## D-xylose-proton symporter-like 2 (At5g17010), Arabidopsis thaliana

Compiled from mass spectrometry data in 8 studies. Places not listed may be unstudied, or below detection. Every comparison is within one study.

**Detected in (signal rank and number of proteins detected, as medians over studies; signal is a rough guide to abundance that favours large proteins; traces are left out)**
- seed | no. 4000 of 7800 (1 study)
- root | no. 3900 of 6600 (3 studies, 3000 to 5300)
- whole plant | no. 4800 of 7500 (2 studies, 3100 to 6600)

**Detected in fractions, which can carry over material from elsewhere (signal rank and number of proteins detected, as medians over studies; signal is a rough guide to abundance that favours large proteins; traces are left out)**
- root, plasma membrane | no. 990 of 4800 (1 study)

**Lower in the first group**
- seeds of Arabidopsis thaliana accession Col-0; imbibed (48 h) vs freshly harvested seeds, polysomal fraction: 4.1x (n=3)